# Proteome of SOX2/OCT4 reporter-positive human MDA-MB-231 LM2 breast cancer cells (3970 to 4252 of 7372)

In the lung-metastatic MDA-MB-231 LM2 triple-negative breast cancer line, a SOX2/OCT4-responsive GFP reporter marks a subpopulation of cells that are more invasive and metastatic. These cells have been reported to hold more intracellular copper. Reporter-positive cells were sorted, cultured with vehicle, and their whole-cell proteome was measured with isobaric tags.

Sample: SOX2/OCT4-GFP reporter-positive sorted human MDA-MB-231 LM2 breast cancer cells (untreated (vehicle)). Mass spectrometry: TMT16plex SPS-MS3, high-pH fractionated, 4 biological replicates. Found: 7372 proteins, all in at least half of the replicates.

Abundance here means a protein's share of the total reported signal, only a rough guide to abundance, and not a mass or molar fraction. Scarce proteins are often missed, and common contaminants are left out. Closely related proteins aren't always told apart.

rank	gene_name	name	share (ppm)
3970	NIP7	60S ribosome subunit biogenesis protein NIP7 homolog	62
3971	H2AC21	Histone H2A type 2-B	62
3972	ZNF414	Zinc finger protein 414	62
3973	RPP38	Ribonuclease P protein subunit p38	62
3974	GRB10	Growth factor receptor-bound protein 10	62
3975	TUBGCP5	Gamma-tubulin complex component 5	62
3976	MAGI3	Membrane-associated guanylate kinase, WW and PDZ domain-containing protein 3	62
3977	ALDH4A1	Delta-1-pyrroline-5-carboxylate dehydrogenase, mitochondrial	62
3978	TTC5	Tetratricopeptide repeat protein 5	62
3979	NSA2	Ribosome biogenesis protein NSA2 homolog	62
3980	UNC119B	Protein unc-119 homolog B	62
3981	CDS2	Phosphatidate cytidylyltransferase	62
3982	LIN54	Protein lin-54 homolog	62
3983	NFIC	Nuclear factor 1	62
3984	DHRS7	Dehydrogenase/reductase SDR family member 7	62
3985	UTP3	Something about silencing protein 10	62
3986	CHMP1B	Charged multivesicular body protein 1b	62
3987	CEP128	Centrosomal protein of 128 kDa	62
3988	ZCCHC24	Zinc finger CCHC domain-containing protein 24	62
3989	THOC7	THO complex subunit 7	62
3990	RBM7	RNA binding motif protein 7, isoform CRA_c	62
3991	ZFAND5	Zinc finger, A20 domain containing 2, isoform CRA_a	62
3992	APOOL	MICOS complex subunit	62
3993	UBL4A	Ubiquitin-like protein 4A	62
3994	CLCN3	H(+)/Cl(-) exchange transporter 3	61
3995	ZNF655	Zinc finger protein 655	61
3996	MAPK3	Mitogen-activated protein kinase 3	61
3997	USP1	cDNA, FLJ92762, highly similar to Homo sapiens ubiquitin specific protease 1 (USP1), mRNA	61
3998	NAA40	N-acetyltransferase 11, isoform CRA_a	61
3999	SF3B6	Splicing factor 3B subunit 6	61
4000	ITFG1	cDNA FLJ50727, highly similar to T-cell immunomodulatory protein	61
4001	SAMM50	Sorting and assembly machinery component 50 homolog	61
4002	DTX2	Probable E3 ubiquitin-protein ligase DTX2	61
4003	LRP5	Low-density lipoprotein receptor-related protein 5	61
4004	TSPAN14	Tetraspanin-14	61
4005	BLVRB	Flavin reductase (NADPH)	61
4006	EMP3	Epithelial membrane protein 3	61
4007	MLST8	Target of rapamycin complex subunit LST8	61
4008	LSM12	Protein LSM12	61
4009	DPAGT1		61
4010	SFSWAP	Splicing factor, suppressor of white-apricot homolog	61
4011	GNG12	Guanine nucleotide-binding protein G(I)/G(S)/G(O) subunit gamma-12	61
4012	MRPL48	Large ribosomal subunit protein mL48	61
4013	USP3	Ubiquitin carboxyl-terminal hydrolase 3	61
4014	ASNSD1	Asparagine synthetase domain-containing protein 1	61
4015	SLC26A6	cDNA FLJ31675 fis, clone NT2RI2005087, highly similar to Homo sapiens putative anion transporter 1 mRNA	61
4016	LPGAT1	Acyl-CoA:lysophosphatidylglycerol acyltransferase 1	61
4017	NAA30	N-alpha-acetyltransferase 30	61
4018	DTD1	D-aminoacyl-tRNA deacylase 1	61
4019	TMEM115	Testicular tissue protein Li 201	61
4020	GRN	cDNA FLJ53342, highly similar to Granulins	61
4021	CNOT4	CCR4-NOT transcription complex, subunit 4, isoform CRA_b	61
4022	RER1	Protein RER1	61
4023	DIMT1	rRNA adenine N(6)-methyltransferase	61
4024	MRPS15	Small ribosomal subunit protein uS15m	61
4025	OXCT1	Succinyl-CoA:3-ketoacid-coenzyme A transferase	61
4026	PRNP	Major prion protein	61
4027	RNPC3	RNA-binding region-containing protein 3	61
4028	PCIF1	mRNA (2'-O-methyladenosine-N(6)-)-methyltransferase	60
4029	GNB1L	Guanine nucleotide-binding protein subunit beta-like protein 1	60
4030	A0A384MTW7	Epididymis secretory sperm binding protein	60
4031	TSC2	Tuberous sclerosis 2 isoform D	60
4032	STRN4	Striatin-4	60
4033	SLC38A10	Solute carrier family 38 member 10	60
4034	FKTN	Fukutin	60
4035	DAAM1	Disheveled-associated activator of morphogenesis 1	60
4036	SUDS3	Sin3 histone deacetylase corepressor complex component SDS3	60
4037	EXOSC2	Exosome complex component RRP4	60
4038	AKT2	RAC-beta serine/threonine-protein kinase	60
4039	ST3GAL1	CMP-N-acetylneuraminate-beta-galactosamide-alpha-2,3-sialyltransferase 1	60
4040	TTL	Tubulin--tyrosine ligase	60
4041	COMMD5	COMM domain-containing protein 5	60
4042	RMI1	RecQ-mediated genome instability protein 1	60
4043	TKT	Transketolase	60
4044	BRCC3	Lys-63-specific deubiquitinase BRCC36	60
4045	SNX27	Sorting nexin-27	60
4046	CDC20	Cell division cycle protein 20 homolog	60
4047	EXOSC8	Exosome complex component RRP43	60
4048	BRMS1L	cDNA FLJ60297, highly similar to Homo sapiens breast cancer metastasis-suppressor 1-like (BRMS1L), mRNA	60
4049	INTS12	Integrator complex subunit 12	60
4050	TTC33	Tetratricopeptide repeat protein 33	60
4051	RPL7L1	Ribosomal protein uL30-like	60
4052	RAB11FIP5	Rab11 family-interacting protein 5	60
4053	CTSL	Cathepsin L1	60
4054	THG1L	Probable tRNA(His) guanylyltransferase	60
4055	TRAF3	TNF receptor-associated factor 3, isoform CRA_a	60
4056	CBX2	Chromobox protein homolog 2	60
4057	MTIF2	Translation initiation factor IF-2, mitochondrial	60
4058	TRMT112	Uncharacterized protein	60
4059	TLK2	Serine/threonine-protein kinase tousled-like 2	60
4060	ETHE1	Ethylmalonic encephalopathy 1 isoform 2	60
4061	STARD13	START domain containing 13, isoform CRA_a	59
4062	LYSMD3	LysM and putative peptidoglycan-binding domain-containing protein 3	59
4063	XIAP	E3 ubiquitin-protein ligase XIAP	59
4064	MTHFD2		59
4065	TRAPPC3	Trafficking protein particle complex subunit 3	59
4066	EVI5	Ecotropic viral integration site 5 protein homolog	59
4067	USP4	Ubiquitin specific peptidase 4 (Proto-oncogene), isoform CRA_b	59
4068	GNB2	Guanine nucleotide-binding protein G(I)/G(S)/G(T) subunit beta-2	59
4069	BUD13	BUD13 homolog	59
4070	NOTCH1	Neurogenic locus notch homolog protein 1	59
4071	SOD2	Superoxide dismutase	59
4072	WDR76	WD repeat-containing protein 76	59
4073	NUPL1	cDNA FLJ52820, highly similar to Nucleoporin p58/p45	59
4074	SEC61B	Protein transport protein Sec61 subunit beta	59
4075	MPHOSPH8	M-phase phosphoprotein 8	59
4076	PDCL3	Phosducin-like protein 3	59
4077	LSM14A	Protein LSM14 homolog A	59
4078	FAM234A	Protein FAM234A	59
4079	SLC35A4	SLC35A4 upstream open reading frame protein	59
4080	GAR1	H/ACA ribonucleoprotein complex subunit 1	59
4081	ALG2	Alpha-1,3/1,6-mannosyltransferase ALG2	59
4082	SLC7A1	High affinity cationic amino acid transporter 1	59
4083	AKAP17A	A-kinase anchor protein 17A	59
4084	SDE2	Splicing regulator SDE2	59
4085	ADO	2-aminoethanethiol dioxygenase	59
4086	MEN1	Multiple endocrine neoplasia I, isoform CRA_b	59
4087	BPHL	Serine hydrolase BPHL	59
4088	CTSC	cDNA FLJ55694, highly similar to Dipeptidyl-peptidase 1	59
4089	CLTA	Clathrin light chain A	59
4090	NSMCE4A	Non-structural maintenance of chromosomes element 4 homolog A	59
4091	OBSL1	Obscurin-like protein 1	59
4092	SH3BP2	SH3 domain-binding protein 2	58
4093	AK4	Adenylate kinase 4, mitochondrial	58
4094	COMMD6	COMM domain-containing protein 6	58
4095	IL1A	Interleukin-1 alpha	58
4096	DCTN6	Dynactin subunit 6	58
4097	GMFB	Glia maturation factor beta	58
4098	RAB29	Ras-related protein Rab-7L1	58
4099	NOP16	Nucleolar protein 16	58
4100	GUSB	Beta-glucuronidase	58
4101	GPATCH11	G patch domain-containing protein 11	58
4102	UXS1		58
4103	TECR	cDNA FLJ10554 fis, clone NT2RP2002385, highly similar to Synaptic glycoprotein SC2	58
4104	ITPK1	Inositol-tetrakisphosphate 1-kinase	58
4105	AKAP1	Testicular secretory protein Li 5	58
4106	QSOX1	Sulfhydryl oxidase 1	58
4107	STOM	cDNA FLJ61192, highly similar to Erythrocyte band 7 integral membrane protein	58
4108	GMPPB	Mannose-1-phosphate guanylyltransferase catalytic subunit beta	58
4109	PGPEP1	Pyroglutamyl-peptidase 1	58
4110	HS2ST1	cDNA FLJ13198 fis, clone NT2RP3004454, highly similar to Heparan sulfate 2-O-sulfotransferase 1	58
4111	SMAP1	cDNA FLJ75639, highly similar to Homo sapiens stromal membrane-associated protein 1, mRNA	58
4112	RRP7A	Ribosomal RNA-processing protein 7 homolog A	58
4113	CEP43	Centrosomal protein 43	58
4114	TRIP4	Activating signal cointegrator 1	58
4115	NTAN1	Protein N-terminal asparagine amidohydrolase	58
4116	CDK3	Cyclin-dependent kinase 3	58
4117	RPS6KC1	Ribosomal protein S6 kinase delta-1	58
4118	RBBP4	Histone-binding protein RBBP4	58
4119	TOM1L1	TOM1-like protein 1	58
4120	PTPRG	Receptor-type tyrosine-protein phosphatase gamma	58
4121	TRAPPC5	Trafficking protein particle complex subunit 5	58
4122	NT5C3B	7-methylguanosine phosphate-specific 5'-nucleotidase	58
4123	SMARCD1	SWI/SNF-related matrix-associated actin-dependent regulator of chromatin subfamily D member 1	58
4124	TIMM13	Mitochondrial import inner membrane translocase subunit Tim13	57
4125	RAP1A	RAP1A, member of RAS oncogene family	57
4126	SRP19	Signal recognition particle 19 kDa protein	57
4127	BAG4	BAG family molecular chaperone regulator 4	57
4128	CRACR2A	EF-hand calcium-binding domain-containing protein 4B	57
4129	MRPL14	Large ribosomal subunit protein uL14m	57
4130	CCNL2	Cyclin-L2	57
4131	RB1CC1	RB1-inducible coiled-coil protein 1	57
4132	PTBP2	cDNA FLJ55936, highly similar to Polypyrimidine tract-binding protein 2	57
4133	WDR45	WD repeat domain phosphoinositide-interacting protein 4	57
4134	NDC1	Nucleoporin NDC1	57
4135	ADIRF	Adipogenesis regulatory factor	57
4136	CLTB	Clathrin light chain	57
4137	OSBPL5	Oxysterol-binding protein-related protein 5	57
4138	OBI1	ORC ubiquitin ligase 1	57
4139	CROT	Peroxisomal carnitine O-octanoyltransferase	57
4140	UBE2E3	Ubiquitin-conjugating enzyme E2 E3	57
4141	L1CAM	Neural cell adhesion molecule L1	57
4142	CRIM1	Cysteine-rich motor neuron 1 protein	57
4143	KTI12	Protein KTI12 homolog	57
4144	BOD1	Biorientation of chromosomes in cell division protein 1	57
4145	KNOP1	Lysine-rich nucleolar protein 1	57
4146	ALAD	Delta-aminolevulinic acid dehydratase	57
4147	TRUB1	Pseudouridylate synthase TRUB1	57
4148	ZNF511	Zinc finger protein 511	57
4149	CAMK4	cDNA, FLJ93281, highly similar to Homo sapiens calcium/calmodulin-dependent protein kinase IV (CAMK4), mRNA	57
4150	AAGAB	Alpha- and gamma-adaptin-binding protein p34	57
4151	MOB3A	MOB kinase activator 3A	57
4152	FBXO18	F-box protein, helicase, 18, isoform CRA_d	57
4153	ATP6V0A4	V-type proton ATPase 116 kDa subunit a 4	57
4154	GCC1	GRIP and coiled-coil domain containing 1	57
4155	TSSC1	EARP and GARP complex-interacting protein 1	57
4156	LCMT1	Leucine carboxyl methyltransferase 1	57
4157	CYB5B	Cytochrome b5 type B	57
4158	MTPAP	Poly(A) RNA polymerase, mitochondrial	57
4159	BDH2	Dehydrogenase/reductase SDR family member 6	57
4160	UBP1	cDNA FLJ75097, highly similar to Homo sapiens upstream binding protein 1 (LBP-1a) (UBP1), mRNA	57
4161	EIF1AD	Probable RNA-binding protein EIF1AD	57
4162	NDUFAF4	NADH dehydrogenase [ubiquinone] 1 alpha subcomplex assembly factor 4	57
4163	FTL	Ferritin light chain	57
4164	F2R	Proteinase-activated receptor 1	57
4165	CAAP1	Caspase activity and apoptosis inhibitor 1	57
4166	NFKBIB	NF-kappa-B inhibitor beta	56
4167	TRAPPC11	cDNA FLJ39026 fis, clone NT2RP7005675	56
4168	GYG1	GYG1 protein	56
4169	A0A384NPL4	Epididymis secretory sperm binding protein	56
4170	RSRC2	Arginine/serine-rich coiled-coil protein 2	56
4171	PCDHGB2	Protocadherin gamma-B2	56
4172	MRPL13	Large ribosomal subunit protein uL13m	56
4173	MLF1IP	cDNA FLJ77371, highly similar to Homo sapiens MLF1 interacting protein (MLF1IP), mRNA	56
4174	DEGS1	Degenerative spermatocyte homolog 1, lipid desaturase (Drosophila), isoform CRA_a	56
4175	HIPK2	Homeodomain-interacting protein kinase 2	56
4176	LPCAT4	Lysophospholipid acyltransferase LPCAT4	56
4177	SSR4	Translocon-associated protein subunit delta	56
4178	TUT1	Speckle targeted PIP5K1A-regulated poly(A) polymerase	56
4179	CTPS2	CTP synthase 2	56
4180	ENSA	Alpha-endosulfine	56
4181	SDHC	SDHC protein	56
4182	FHIP1B	FHF complex subunit HOOK-interacting protein 1B	56
4183	RECQL5	ATP-dependent DNA helicase	56
4184	GALNT3	Polypeptide N-acetylgalactosaminyltransferase 3	56
4185	TKFC	Triokinase/FMN cyclase	56
4186	HSD17B12	Very-long-chain 3-oxoacyl-CoA reductase	56
4187	MPZL1	Myelin protein zero-like 1, isoform CRA_b	56
4188	PRMT9	Protein arginine N-methyltransferase 9	56
4189	ZFPL1	Zinc finger protein-like 1, isoform CRA_a	56
4190	MAEA	E3 ubiquitin-protein transferase MAEA	56
4191	SIRT6	NAD-dependent protein deacylase sirtuin-6	56
4192	SYNJ2BP-COX16	SYNJ2BP-COX16 readthrough	56
4193	PPAN-P2RY11	HCG2039996	56
4194	RANBP9	Ran-binding protein 9	56
4195	RILPL1	RILP-like protein 1	56
4196	PTX3	Pentraxin-related protein PTX3	56
4197	RCL1	RNA 3'-terminal phosphate cyclase-like protein	56
4198	FAM118B	Uncharacterized protein	55
4199	BOLA3	BolA-like protein 3	55
4200	NUDT3	Diphosphoinositol polyphosphate phosphohydrolase 1	55
4201	METTL2B	tRNA N(3)-cytidine methyltransferase METTL2B	55
4202	IMP4	U3 small nucleolar ribonucleoprotein protein IMP4	55
4203	AZI2	5-azacytidine-induced protein 2	55
4204	COL5A1	Collagen type V alpha 1	55
4205	STK11	Polarization-related protein LKB1	55
4206	DNAJC11	DnaJ homolog subfamily C member 11	55
4207	WASL	Actin nucleation-promoting factor WASL	55
4208	PTDSS1	cDNA FLJ75839, highly similar to Homo sapiens phosphatidylserine synthase 1 (PTDSS1), mRNA	55
4209	CEP44	Centrosomal protein of 44 kDa	55
4210	ASPSCR1	Tether containing UBX domain for GLUT4	55
4211	GMNN	Geminin	55
4212	NFYA	Nuclear transcription factor Y subunit alpha	55
4213	DDHD1	Phospholipase DDHD1	55
4214	ZMAT2	Zinc finger matrin-type protein 2	55
4215	RTTN	Rotatin	55
4216	CLCC1	Chloride channel CLIC-like protein 1	55
4217	WARS2	Tryptophan--tRNA ligase, mitochondrial	55
4218	PREB	Guanine nucleotide-exchange factor SEC12	55
4219	NDUFA12	NADH dehydrogenase [ubiquinone] 1 alpha subcomplex subunit 12	55
4220	WDR47	WD repeat-containing protein 47	55
4221	PTGR2	Epididymis secretory protein Li 298	55
4222	PM20D2	Xaa-Arg dipeptidase	55
4223	STX17	Syntaxin 17	55
4224	FBXO38	F-box only protein 38	55
4225	TFE3	Transcription factor binding to IGHM enhancer 3, isoform CRA_a	55
4226	SPA17	SPA17 protein	55
4227	SH3PXD2A	SH3 and PX domain-containing protein 2A	55
4228	GORASP2	Golgi reassembly-stacking protein 2	55
4229	EDF1	Endothelial differentiation-related factor 1	55
4230	ZFAND1	AN1-type zinc finger protein 1	55
4231	GLTP	Glycolipid transfer protein	55
4232	MTIF3	Mitochondrial translational initiation factor 3, isoform CRA_a	55
4233	ZFYVE28	Lateral signaling target protein 2 homolog	55
4234	CA13	Carbonic anhydrase 13	55
4235	AGPAT3	1-acyl-sn-glycerol-3-phosphate acyltransferase gamma	55
4236	ANO6	Anoctamin-6	55
4237	AIDA		54
4238	MICAL1	Protein-methionine sulfoxide oxidase	54
4239	TGFBRAP1	Transforming growth factor-beta receptor-associated protein 1	54
4240	NANP	N-acylneuraminate-9-phosphatase	54
4241	TRIM11	E3 ubiquitin-protein ligase TRIM11	54
4242	SIK2	Serine/threonine-protein kinase SIK2	54
4243	EPHB4	EPH receptor B4, isoform CRA_b	54
4244	SHC1	SHC-transforming protein 1	54
4245	PPCDC	Phosphopantothenoylcysteine decarboxylase	54
4246	TARBP2	RISC-loading complex subunit TARBP2	54
4247	USP22	Ubiquitin carboxyl-terminal hydrolase 22	54
4248	TIMP2	TIMP metallopeptidase inhibitor 2, isoform CRA_b	54
4249	AUP1	Lipid droplet-regulating VLDL assembly factor AUP1	54
4250	ALDOC	Fructose-bisphosphate aldolase C	54
4251	SPRY1	Protein sprouty homolog 1	54
4252	LONP2	Lon protease homolog 2, peroxisomal	54